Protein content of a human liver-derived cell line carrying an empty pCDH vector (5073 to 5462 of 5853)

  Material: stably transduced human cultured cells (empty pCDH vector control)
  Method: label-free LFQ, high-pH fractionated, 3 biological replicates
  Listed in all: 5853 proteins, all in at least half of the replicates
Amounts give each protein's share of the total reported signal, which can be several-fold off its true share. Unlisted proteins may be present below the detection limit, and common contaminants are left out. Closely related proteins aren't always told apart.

| rank | gene name | accession | amount (ppm) | detected in |
| --- | --- | --- | --- | --- |
| 5073 | RSRC1 | Q96IZ7 | 4.7 | 2/3 |
| 5074 | GATA4 | P43694 | 4.7 | 3/3 |
| 5075 | ISG20L2 | Q9H9L3 | 4.7 | 3/3 |
| 5076 | CSNK1G1 | Q9HCP0 | 4.7 | 3/3 |
| 5077 | LRRC8D | Q7L1W4 | 4.6 | 3/3 |
| 5078 | C15orf40 | Q8WUR7 | 4.6 | 3/3 |
| 5079 | NGEF | Q8N5V2 | 4.6 | 3/3 |
| 5080 | POLR2J3/POLR2J2/POLR2J | Q9H1A7 | 4.6 | 2/3 |
| 5081 | ARHGEF17 | Q96PE2 | 4.6 | 3/3 |
| 5082 | RHBDF2 | Q6PJF5 | 4.6 | 3/3 |
| 5083 | GPALPP1 | Q8IXQ4 | 4.6 | 3/3 |
| 5084 | NSL1 | Q96IY1 | 4.6 | 2/3 |
| 5085 | MRM2 | Q9UI43 | 4.6 | 3/3 |
| 5086 | PHC2 | Q8IXK0 | 4.6 | 2/3 |
| 5087 | TJAP1 | Q5JTD0 | 4.6 | 3/3 |
| 5088 | MINDY3 | Q9H8M7 | 4.5 | 3/3 |
| 5089 | TUT1 | Q9H6E5 | 4.5 | 3/3 |
| 5090 | EEF1AKMT2 | Q5JPI9 | 4.5 | 3/3 |
| 5091 | AP5B1 | Q2VPB7 | 4.5 | 3/3 |
| 5092 | SIPA1L3 | O60292 | 4.5 | 3/3 |
| 5093 | PMS1 | P54277 | 4.5 | 3/3 |
| 5094 | CCNB2 | O95067 | 4.5 | 3/3 |
| 5095 | SNX18 | Q96RF0 | 4.5 | 3/3 |
| 5096 | CAMSAP1 | Q5T5Y3 | 4.5 | 3/3 |
| 5097 | ZFHX3 | Q15911 | 4.5 | 3/3 |
| 5098 | FOXO1 | Q12778 | 4.5 | 3/3 |
| 5099 | MAP9 | Q49MG5 | 4.5 | 2/3 |
| 5100 | YPEL5 | P62699 | 4.5 | 2/3 |
| 5101 | SRCAP | Q6ZRS2 | 4.5 | 3/3 |
| 5102 | IFT20 | Q8IY31 | 4.5 | 3/3 |
| 5103 | GRB10 | Q13322 | 4.5 | 3/3 |
| 5104 | STK11IP | Q8N1F8 | 4.5 | 3/3 |
| 5105 | SAP130 | Q9H0E3 | 4.5 | 3/3 |
| 5106 | ATP8B1 | O43520 | 4.5 | 3/3 |
| 5107 | ACTR6 | Q9GZN1 | 4.5 | 3/3 |
| 5108 | ARV1 | Q9H2C2 | 4.4 | 3/3 |
| 5109 | SMARCA2 | P51531 | 4.4 | 3/3 |
| 5110 | DCAKD | Q8WVC6 | 4.4 | 3/3 |
| 5111 | SRSF8 | Q9BRL6 | 4.4 | 3/3 |
| 5112 | MT-ND4 | P03905 | 4.4 | 3/3 |
| 5113 | PRODH2 | Q9UF12 | 4.4 | 3/3 |
| 5114 | ABR | Q12979 | 4.4 | 3/3 |
| 5115 | BLOC1S6 | Q9UL45 | 4.4 | 3/3 |
| 5116 | TOPBP1 | Q92547 | 4.4 | 3/3 |
| 5117 | FTH1 | P02794 | 4.4 | 3/3 |
| 5118 | CHAC2 | Q8WUX2 | 4.4 | 3/3 |
| 5119 | AKT2 | P31751 | 4.4 | 3/3 |
| 5120 | DNAJB14 | Q8TBM8 | 4.4 | 3/3 |
| 5121 | CCNY | Q8ND76 | 4.4 | 3/3 |
| 5122 | CMTM6 | Q9NX76 | 4.4 | 3/3 |
| 5123 | GINS2 | Q9Y248 | 4.4 | 2/3 |
| 5124 | TAF9B | Q9HBM6 | 4.3 | 3/3 |
| 5125 | ZNF148 | Q9UQR1 | 4.3 | 3/3 |
| 5126 | VPS13A | Q96RL7 | 4.3 | 3/3 |
| 5127 | RANBP6 | O60518 | 4.3 | 3/3 |
| 5128 | CHST14 | Q8NCH0 | 4.3 | 3/3 |
| 5129 | MYO9B | Q13459 | 4.3 | 3/3 |
| 5130 | TADA3 | O75528 | 4.3 | 3/3 |
| 5131 | FBXL12 | Q9NXK8 | 4.3 | 3/3 |
| 5132 | JUNB | P17275 | 4.3 | 3/3 |
| 5133 | MTARC2 | Q969Z3 | 4.3 | 2/3 |
| 5134 | HID1 | Q8IV36 | 4.3 | 3/3 |
| 5135 | CACUL1 | Q86Y37 | 4.3 | 3/3 |
| 5136 | LAMA3 | Q16787 | 4.3 | 2/3 |
| 5137 | SLBP | Q14493 | 4.3 | 3/3 |
| 5138 | SRXN1 | Q9BYN0 | 4.3 | 3/3 |
| 5139 | BICC1 | Q9H694 | 4.3 | 3/3 |
| 5140 | HOOK2 | Q96ED9 | 4.3 | 3/3 |
| 5141 | SOX9 | P48436 | 4.3 | 2/3 |
| 5142 | STBD1 | O95210 | 4.3 | 3/3 |
| 5143 | C2CD3 | Q4AC94 | 4.2 | 2/3 |
| 5144 | USP32 | Q8NFA0 | 4.2 | 2/3 |
| 5145 | GNPTG | Q9UJJ9 | 4.2 | 3/3 |
| 5146 | NFKBIE | O00221 | 4.2 | 3/3 |
| 5147 | NMI | Q13287 | 4.2 | 3/3 |
| 5148 | DUS1L | Q6P1R4 | 4.2 | 3/3 |
| 5149 | PTPRJ | Q12913 | 4.2 | 3/3 |
| 5150 | IFIT5 | Q13325 | 4.2 | 3/3 |
| 5151 | HABP4 | Q5JVS0 | 4.2 | 3/3 |
| 5152 | BLTP2 | Q14667 | 4.2 | 2/3 |
| 5153 | GOSR2 | O14653 | 4.2 | 3/3 |
| 5154 | PRMT9 | Q6P2P2 | 4.2 | 3/3 |
| 5155 | NUDT8 | Q8WV74 | 4.2 | 2/3 |
| 5156 | RAB6B | Q9NRW1 | 4.2 | 3/3 |
| 5157 | DPH2 | Q9BQC3 | 4.2 | 3/3 |
| 5158 | MORC3 | Q14149 | 4.2 | 3/3 |
| 5159 | BCAR3 | O75815 | 4.2 | 3/3 |
| 5160 | TLR7 | Q9NYK1 | 4.2 | 3/3 |
| 5161 | SMAD5 | Q99717 | 4.2 | 3/3 |
| 5162 | JUND | P17535 | 4.2 | 3/3 |
| 5163 | NXT1 | Q9UKK6 | 4.1 | 2/3 |
| 5164 | DGUOK | Q16854 | 4.1 | 3/3 |
| 5165 | ZDHHC13 | Q8IUH4 | 4.1 | 3/3 |
| 5166 | IFI30 | P13284 | 4.1 | 2/3 |
| 5167 | ZNF451 | Q9Y4E5 | 4.1 | 3/3 |
| 5168 | PLEKHG3 | A1L390 | 4.1 | 3/3 |
| 5169 | RBM24/RBM38 | Q9BX46 | 4.1 | 3/3 |
| 5170 | GABARAPL2 | P60520 | 4.1 | 3/3 |
| 5171 | SIAE | Q9HAT2 | 4.1 | 3/3 |
| 5172 | CNOT4 | O95628 | 4.1 | 3/3 |
| 5173 | FIBP | O43427 | 4.1 | 2/3 |
| 5174 | BET1 | O15155 | 4.1 | 2/3 |
| 5175 | MYORG | Q6NSJ0 | 4.1 | 2/3 |
| 5176 | OSBPL1A | Q9BXW6 | 4.1 | 3/3 |
| 5177 | RELL1 | Q8IUW5 | 4.1 | 3/3 |
| 5178 | SRR | Q9GZT4 | 4.1 | 3/3 |
| 5179 | RAB33B | Q9H082 | 4.1 | 3/3 |
| 5180 | RSPRY1 | Q96DX4 | 4.1 | 3/3 |
| 5181 | CCND1 | P24385 | 4 | 3/3 |
| 5182 | ELF1 | P32519 | 4 | 3/3 |
| 5183 | BAG1 | Q99933 | 4 | 3/3 |
| 5184 | MPLKIP | Q8TAP9 | 4 | 3/3 |
| 5185 | ASPM | Q8IZT6 | 4 | 3/3 |
| 5186 | PTPRA | P18433 | 4 | 3/3 |
| 5187 | RIGI | O95786 | 4 | 3/3 |
| 5188 | RNF181 | Q9P0P0 | 4 | 2/3 |
| 5189 | DAPK1 | P53355 | 4 | 3/3 |
| 5190 | RALBP1 | Q15311 | 4 | 2/3 |
| 5191 | PRR11 | Q96HE9 | 4 | 3/3 |
| 5192 | MEF2D | Q14814 | 4 | 3/3 |
| 5193 | GNG4 | P50150 | 4 | 3/3 |
| 5194 | FMNL2 | Q96PY5 | 4 | 3/3 |
| 5195 | LRP10 | Q7Z4F1 | 4 | 3/3 |
| 5196 | PLXND1 | Q9Y4D7 | 4 | 3/3 |
| 5197 | CDKN2AIP | Q9NXV6 | 4 | 3/3 |
| 5198 | TCIRG1 | Q13488 | 4 | 3/3 |
| 5199 | QSER1 | Q2KHR3 | 4 | 3/3 |
| 5200 | BLTP3B | A0JNW5 | 4 | 3/3 |
| 5201 | DHRS13 | Q6UX07 | 4 | 3/3 |
| 5202 | THTPA | Q9BU02 | 3.9 | 3/3 |
| 5203 | AMBRA1 | Q9C0C7 | 3.9 | 3/3 |
| 5204 | GGA2 | Q9UJY4 | 3.9 | 2/3 |
| 5205 | ESPL1 | Q14674 | 3.9 | 2/3 |
| 5206 | HIRIP3 | Q9BW71 | 3.9 | 3/3 |
| 5207 | RAP2B | P61225 | 3.9 | 3/3 |
| 5208 | BID | P55957 | 3.9 | 3/3 |
| 5209 | CLN6 | Q9NWW5 | 3.9 | 2/3 |
| 5210 | HPS3 | Q969F9 | 3.9 | 3/3 |
| 5211 | TMX4 | Q9H1E5 | 3.9 | 2/3 |
| 5212 | ZNF593 | O00488 | 3.9 | 2/3 |
| 5213 | DOCK1 | Q14185 | 3.9 | 3/3 |
| 5214 | ISCA2 | Q86U28 | 3.9 | 3/3 |
| 5215 | PISD | Q9UG56 | 3.9 | 3/3 |
| 5216 | RUFY3 | Q7L099 | 3.9 | 3/3 |
| 5217 | RP9 | Q8TA86 | 3.9 | 3/3 |
| 5218 | UBE3D | Q7Z6J8 | 3.9 | 3/3 |
| 5219 | FMO5 | P49326 | 3.9 | 2/3 |
| 5220 | ARHGEF11 | O15085 | 3.9 | 3/3 |
| 5221 | ACAP2 | Q15057 | 3.9 | 3/3 |
| 5222 | GTF2H2C | Q6P1K8 | 3.9 | 3/3 |
| 5223 | PKN1 | Q16512 | 3.8 | 3/3 |
| 5224 | CRTC2 | Q53ET0 | 3.8 | 3/3 |
| 5225 | PHKG2 | P15735 | 3.8 | 2/3 |
| 5226 | CCNL1 | Q9UK58 | 3.8 | 3/3 |
| 5227 | ANAPC13 | Q9BS18 | 3.8 | 2/3 |
| 5228 | ZFYVE9 | O95405 | 3.8 | 3/3 |
| 5229 | TMEM135 | Q86UB9 | 3.8 | 2/3 |
| 5230 | RRAGC/RRAGD | Q9HB90 | 3.8 | 2/3 |
| 5231 | CEP97 | Q8IW35 | 3.7 | 3/3 |
| 5232 | PPTC7 | Q8NI37 | 3.7 | 3/3 |
| 5233 | FADS3 | Q9Y5Q0 | 3.7 | 3/3 |
| 5234 | BRAF | P15056 | 3.7 | 2/3 |
| 5235 | GTF2A2 | P52657 | 3.7 | 3/3 |
| 5236 | TYW5 | A2RUC4 | 3.7 | 3/3 |
| 5237 | CLVS2 | Q5SYC1 | 3.7 | 3/3 |
| 5238 | DYNC2LI1 | Q8TCX1 | 3.7 | 3/3 |
| 5239 | RNASEH1 | O60930 | 3.7 | 3/3 |
| 5240 | TAF1/TAF1L | P21675 | 3.7 | 3/3 |
| 5241 | MCRIP2 | Q9BUT9 | 3.7 | 3/3 |
| 5242 | SMYD3 | Q9H7B4 | 3.7 | 3/3 |
| 5243 | ZFAND5 | O76080 | 3.7 | 2/3 |
| 5244 | AP4B1 | Q9Y6B7 | 3.7 | 3/3 |
| 5245 | MICB | Q29980 | 3.7 | 3/3 |
| 5246 | PRPF39 | Q86UA1 | 3.7 | 3/3 |
| 5247 | SLC25A40 | Q8TBP6 | 3.7 | 2/3 |
| 5248 | NEXN | Q0ZGT2 | 3.7 | 3/3 |
| 5249 | SNUPN | O95149 | 3.7 | 3/3 |
| 5250 | ACBD6 | Q9BR61 | 3.7 | 2/3 |
| 5251 | ARHGAP26 | Q9UNA1 | 3.6 | 3/3 |
| 5252 | ABITRAM | Q9NX38 | 3.6 | 3/3 |
| 5253 | MFSD10 | Q14728 | 3.6 | 2/3 |
| 5254 | ADGRG6 | Q86SQ4 | 3.6 | 3/3 |
| 5255 | ZNF592 | Q92610 | 3.6 | 3/3 |
| 5256 | STX3 | Q13277 | 3.6 | 3/3 |
| 5257 | LMTK2 | Q8IWU2 | 3.6 | 3/3 |
| 5258 | DOCK9 | Q9BZ29 | 3.6 | 3/3 |
| 5259 | NUFIP1 | Q9UHK0 | 3.6 | 2/3 |
| 5260 | NHEJ1 | Q9H9Q4 | 3.6 | 2/3 |
| 5261 | CDCA3 | Q99618 | 3.6 | 3/3 |
| 5262 | FOXK2 | Q01167 | 3.6 | 2/3 |
| 5263 | RBMX2 | Q9Y388 | 3.6 | 3/3 |
| 5264 | RAB31 | Q13636 | 3.6 | 2/3 |
| 5265 | FIRRM | Q9NSG2 | 3.6 | 3/3 |
| 5266 | B4GALNT2 | Q8NHY0 | 3.6 | 3/3 |
| 5267 | RAB4B | P61018 | 3.6 | 3/3 |
| 5268 | SFR1 | Q86XK3 | 3.6 | 2/3 |
| 5269 | FUT11 | Q495W5 | 3.6 | 2/3 |
| 5270 | GRK6 | P43250 | 3.6 | 3/3 |
| 5271 | PCNT | O95613 | 3.6 | 3/3 |
| 5272 | CCPG1 | Q9ULG6 | 3.6 | 3/3 |
| 5273 | ASXL2 | Q76L83 | 3.6 | 3/3 |
| 5274 | CDC42EP4 | Q9H3Q1 | 3.6 | 2/3 |
| 5275 | P3H2 | Q8IVL5 | 3.5 | 3/3 |
| 5276 | ZHX1 | Q9UKY1 | 3.5 | 3/3 |
| 5277 | BRIP1 | Q9BX63 | 3.5 | 3/3 |
| 5278 | ORAI1 | Q96D31 | 3.5 | 2/3 |
| 5279 | P3H4 | Q92791 | 3.5 | 3/3 |
| 5280 | ZYG11B | Q9C0D3 | 3.5 | 3/3 |
| 5281 | R3HDM1 | Q15032 | 3.5 | 2/3 |
| 5282 | SULT1A1 | P50225 | 3.5 | 2/3 |
| 5283 | PIP4K2A | P48426 | 3.5 | 3/3 |
| 5284 | ATR | Q13535 | 3.5 | 3/3 |
| 5285 | DDHD1 | Q8NEL9 | 3.5 | 3/3 |
| 5286 | SLC30A9 | Q6PML9 | 3.5 | 3/3 |
| 5287 | MED11 | Q9P086 | 3.5 | 2/3 |
| 5288 | TMEM181 | Q9P2C4 | 3.5 | 2/3 |
| 5289 | ATG2B | Q96BY7 | 3.5 | 2/3 |
| 5290 | WASHC3 | Q9Y3C0 | 3.5 | 2/3 |
| 5291 | PI4KB | Q9UBF8 | 3.5 | 3/3 |
| 5292 | RUFY2 | Q8WXA3 | 3.5 | 2/3 |
| 5293 | BORCS8 | Q96FH0 | 3.5 | 2/3 |
| 5294 | PLEKHF2 | Q9H8W4 | 3.5 | 3/3 |
| 5295 | SIRT6 | Q8N6T7 | 3.5 | 3/3 |
| 5296 | TEP1 | Q99973 | 3.5 | 3/3 |
| 5297 | LTO1 | Q8WV07 | 3.5 | 3/3 |
| 5298 | MED31 | Q9Y3C7 | 3.5 | 3/3 |
| 5299 | DTNBP1 | Q96EV8 | 3.5 | 3/3 |
| 5300 | KIAA1191 | Q96A73 | 3.5 | 3/3 |
| 5301 | FHOD1 | Q9Y613 | 3.5 | 3/3 |
| 5302 | NOS1AP | O75052 | 3.5 | 3/3 |
| 5303 | GNAI1 | P63096 | 3.5 | 3/3 |
| 5304 | USP13 | Q92995 | 3.5 | 3/3 |
| 5305 | CTDSPL2 | Q05D32 | 3.4 | 3/3 |
| 5306 | CEP85 | Q6P2H3 | 3.4 | 2/3 |
| 5307 | CD44 | P16070 | 3.4 | 3/3 |
| 5308 | RGN | Q15493 | 3.4 | 3/3 |
| 5309 | DVL3 | Q92997 | 3.4 | 3/3 |
| 5310 | PPIC | P45877 | 3.4 | 2/3 |
| 5311 | FAM98C | Q17RN3 | 3.4 | 3/3 |
| 5312 | CTU2 | Q2VPK5 | 3.4 | 3/3 |
| 5313 | CCNA2 | P20248 | 3.4 | 2/3 |
| 5314 | SMG5 | Q9UPR3 | 3.4 | 3/3 |
| 5315 | RNF34 | Q969K3 | 3.4 | 3/3 |
| 5316 | MTNAP1 | Q9BSJ5 | 3.4 | 3/3 |
| 5317 | ELP4 | Q96EB1 | 3.4 | 3/3 |
| 5318 | TWSG1 | Q9GZX9 | 3.4 | 2/3 |
| 5319 | MRPL20 | Q9BYC9 | 3.4 | 3/3 |
| 5320 | PPM1L | Q5SGD2 | 3.4 | 2/3 |
| 5321 | R3HCC1L | Q7Z5L2 | 3.4 | 3/3 |
| 5322 | HEMK2 | Q9Y5N5 | 3.4 | 3/3 |
| 5323 | FBLN1 | P23142 | 3.4 | 2/3 |
| 5324 | RNF5 | Q99942 | 3.4 | 3/3 |
| 5325 | C1orf226 | A1L170 | 3.4 | 2/3 |
| 5326 | FZR1 | Q9UM11 | 3.4 | 3/3 |
| 5327 | ABHD6 | Q9BV23 | 3.4 | 3/3 |
| 5328 | THAP12 | O43422 | 3.4 | 3/3 |
| 5329 | MCL1 | Q07820 | 3.3 | 3/3 |
| 5330 | REPIN1 | Q9BWE0 | 3.3 | 3/3 |
| 5331 | STARD3 | Q14849 | 3.3 | 3/3 |
| 5332 | COA1 | Q9GZY4 | 3.3 | 2/3 |
| 5333 | SLC20A2 | Q08357 | 3.3 | 2/3 |
| 5334 | SGPP1 | Q9BX95 | 3.3 | 3/3 |
| 5335 | ALG10 | Q5BKT4 | 3.3 | 3/3 |
| 5336 | TRIM47 | Q96LD4 | 3.3 | 2/3 |
| 5337 | EPB41 | P11171 | 3.3 | 2/3 |
| 5338 | TTC9C | Q8N5M4 | 3.3 | 2/3 |
| 5339 | HMG20B | Q9P0W2 | 3.3 | 3/3 |
| 5340 | NKIRAS2 | Q9NYR9 | 3.3 | 3/3 |
| 5341 | WDR47 | O94967 | 3.3 | 3/3 |
| 5342 | GRB14 | Q14449 | 3.3 | 3/3 |
| 5343 | PROM1 | O43490 | 3.3 | 2/3 |
| 5344 | FUNDC1 | Q8IVP5 | 3.3 | 3/3 |
| 5345 | CWF19L2 | Q2TBE0 | 3.3 | 3/3 |
| 5346 | UNC93B1 | Q9H1C4 | 3.3 | 2/3 |
| 5347 | FBXO3 | Q9UK99 | 3.3 | 3/3 |
| 5348 | MED17 | Q9NVC6 | 3.3 | 2/3 |
| 5349 | SPG7 | Q9UQ90 | 3.3 | 2/3 |
| 5350 | Mgu | P10746 | 3.3 | 3/3 |
| 5351 | ENTPD6 | O75354 | 3.3 | 3/3 |
| 5352 | ATF2 | P15336 | 3.3 | 3/3 |
| 5353 | SLC5A3 | P53794 | 3.3 | 2/3 |
| 5354 | MINK1 | Q8N4C8 | 3.3 | 2/3 |
| 5355 | SETD7 | Q8WTS6 | 3.2 | 2/3 |
| 5356 | DCDC2 | Q9UHG0 | 3.2 | 2/3 |
| 5357 | SYP | P08247 | 3.2 | 2/3 |
| 5358 | LRCH1 | Q9Y2L9 | 3.2 | 2/3 |
| 5359 | HFE | Q30201 | 3.2 | 2/3 |
| 5360 | TMEM65 | Q6PI78 | 3.2 | 3/3 |
| 5361 | RAD17 | O75943 | 3.2 | 3/3 |
| 5362 | RNF123 | Q5XPI4 | 3.2 | 3/3 |
| 5363 | SCEL | O95171 | 3.2 | 3/3 |
| 5364 | VMA22 | Q96NT0 | 3.2 | 3/3 |
| 5365 | VRK3 | Q8IV63 | 3.2 | 3/3 |
| 5366 | RYBP | Q8N488 | 3.2 | 3/3 |
| 5367 | CASP7 | P55210 | 3.2 | 3/3 |
| 5368 | POMGNT1 | Q8WZA1 | 3.2 | 3/3 |
| 5369 | RAD54B | Q9Y620 | 3.2 | 3/3 |
| 5370 | KAT8 | Q9H7Z6 | 3.2 | 2/3 |
| 5371 | MED7 | O43513 | 3.1 | 3/3 |
| 5372 | MED19 | A0JLT2 | 3.1 | 2/3 |
| 5373 | INO80E | Q8NBZ0 | 3.1 | 3/3 |
| 5374 | YY2 | O15391 | 3.1 | 3/3 |
| 5375 | TBX3 | O15119 | 3.1 | 2/3 |
| 5376 | OXR1 | Q8N573 | 3.1 | 3/3 |
| 5377 | UBXN8 | O00124 | 3.1 | 3/3 |
| 5378 | CCDC137 | Q6PK04 | 3.1 | 2/3 |
| 5379 | UPRT | Q96BW1 | 3.1 | 3/3 |
| 5380 | APBB1 | O00213 | 3.1 | 3/3 |
| 5381 | LENG9 | Q96B70 | 3.1 | 3/3 |
| 5382 | FRG1 | Q14331 | 3.1 | 3/3 |
| 5383 | DOCK5 | Q9H7D0 | 3.1 | 2/3 |
| 5384 | INO80B | Q9C086 | 3.1 | 3/3 |
| 5385 | TRAPPC10 | P48553 | 3.1 | 3/3 |
| 5386 | TBL1XR1 | Q9BZK7 | 3.1 | 3/3 |
| 5387 | TMEM242 | Q9NWH2 | 3.1 | 2/3 |
| 5388 | CEP72 | Q9P209 | 3.1 | 2/3 |
| 5389 | IGF1R | P08069 | 3 | 3/3 |
| 5390 | LENG8 | Q96PV6 | 3 | 2/3 |
| 5391 | FBXO28 | Q9NVF7 | 3 | 3/3 |
| 5392 | EXTL2 | Q9UBQ6 | 3 | 3/3 |
| 5393 | MAGEA3/MAGEA6 | P43357 | 3 | 2/3 |
| 5394 | REEP3 | Q6NUK4 | 3 | 2/3 |
| 5395 | PIK3CB | P42338 | 3 | 3/3 |
| 5396 | TOR1A | O14656 | 3 | 3/3 |
| 5397 | CTNNAL1 | Q9UBT7 | 3 | 3/3 |
| 5398 | SDHAF2 | Q9NX18 | 3 | 2/3 |
| 5399 | HPS6 | Q86YV9 | 3 | 2/3 |
| 5400 | PHF21A | Q96BD5 | 3 | 3/3 |
| 5401 | FOXP1 | Q9H334 | 3 | 3/3 |
| 5402 | KCTD21 | Q4G0X4 | 3 | 2/3 |
| 5403 | GTF2H4 | Q92759 | 3 | 3/3 |
| 5404 | IVNS1ABP | Q9Y6Y0 | 3 | 2/3 |
| 5405 | MYO5B | Q9ULV0 | 3 | 2/3 |
| 5406 | VEZT | Q9HBM0 | 3 | 3/3 |
| 5407 | CCNL2 | Q96S94 | 3 | 3/3 |
| 5408 | GTF2H1 | P32780 | 3 | 3/3 |
| 5409 | TSPYL1 | Q9H0U9 | 3 | 3/3 |
| 5410 | TRMT61B | Q9BVS5 | 3 | 2/3 |
| 5411 | ZHX3 | Q9H4I2 | 3 | 3/3 |
| 5412 | RNF10 | Q8N5U6 | 3 | 3/3 |
| 5413 | MMS22L | Q6ZRQ5 | 3 | 3/3 |
| 5414 | FBXO21 | O94952 | 3 | 3/3 |
| 5415 | CIZ1 | Q9ULV3 | 2.9 | 3/3 |
| 5416 | GNG10 | P50151 | 2.9 | 2/3 |
| 5417 | HDAC3 | O15379 | 2.9 | 3/3 |
| 5418 | NTAQ1 | Q96HA8 | 2.9 | 3/3 |
| 5419 | TMEM131 | Q92545 | 2.9 | 3/3 |
| 5420 | SUPT7L | O94864 | 2.9 | 2/3 |
| 5421 | TRPT1 | Q86TN4 | 2.9 | 2/3 |
| 5422 | FKBPL | Q9UIM3 | 2.9 | 2/3 |
| 5423 | TDRD7 | Q8NHU6 | 2.9 | 3/3 |
| 5424 | LGALS8 | O00214 | 2.9 | 3/3 |
| 5425 | MLF2 | Q15773 | 2.9 | 2/3 |
| 5426 | PUS10 | Q3MIT2 | 2.9 | 3/3 |
| 5427 | GLCE | O94923 | 2.9 | 2/3 |
| 5428 | BRD7 | Q9NPI1 | 2.9 | 3/3 |
| 5429 | ARID4A | P29374 | 2.9 | 3/3 |
| 5430 | KATNA1 | O75449 | 2.8 | 2/3 |
| 5431 | MAPT | P10636 | 2.8 | 3/3 |
| 5432 | TMLHE | Q9NVH6 | 2.8 | 3/3 |
| 5433 | SECISBP2L | Q93073 | 2.8 | 2/3 |
| 5434 | NISCH | Q9Y2I1 | 2.8 | 2/3 |
| 5435 | RCE1 | Q9Y256 | 2.8 | 2/3 |
| 5436 | SESN2 | P58004 | 2.8 | 3/3 |
| 5437 | FOXA2 | Q9Y261 | 2.8 | 2/3 |
| 5438 | NSRP1 | Q9H0G5 | 2.8 | 3/3 |
| 5439 | NCOR2 | Q9Y618 | 2.8 | 2/3 |
| 5440 | MT-ND1 | P03886 | 2.8 | 2/3 |
| 5441 | OAS1 | P00973 | 2.8 | 2/3 |
| 5442 | TMBIM6 | P55061 | 2.8 | 3/3 |
| 5443 | WDR89 | Q96FK6 | 2.8 | 2/3 |
| 5444 | INPP5F | Q9Y2H2 | 2.8 | 2/3 |
| 5445 | GULP1 | Q9UBP9 | 2.8 | 3/3 |
| 5446 | CHCHD10 | Q8WYQ3 | 2.8 | 2/3 |
| 5447 | RALGAPA1 | Q6GYQ0 | 2.7 | 3/3 |
| 5448 | TADA1 | Q96BN2 | 2.7 | 3/3 |
| 5449 | TMEM126B | Q8IUX1 | 2.7 | 3/3 |
| 5450 | STARD3NL | O95772 | 2.7 | 2/3 |
| 5451 | MID1IP1 | Q9NPA3 | 2.7 | 3/3 |
| 5452 | HOMER1 | Q86YM7 | 2.7 | 2/3 |
| 5453 | BTN2A1 | Q7KYR7 | 2.7 | 2/3 |
| 5454 | NF2 | P35240 | 2.7 | 2/3 |
| 5455 | NDUFAF5 | Q5TEU4 | 2.7 | 3/3 |
| 5456 | ZFP64 | Q9NTW7 | 2.7 | 3/3 |
| 5457 | SLC12A9 | Q9BXP2 | 2.7 | 3/3 |
| 5458 | KIF18B | Q86Y91 | 2.7 | 3/3 |
| 5459 | CBLL1 | Q75N03 | 2.7 | 2/3 |
| 5460 | HIRA | P54198 | 2.7 | 2/3 |
| 5461 | FHIP1B | Q8N612 | 2.7 | 3/3 |
| 5462 | NKTR | P30414 | 2.6 | 3/3 |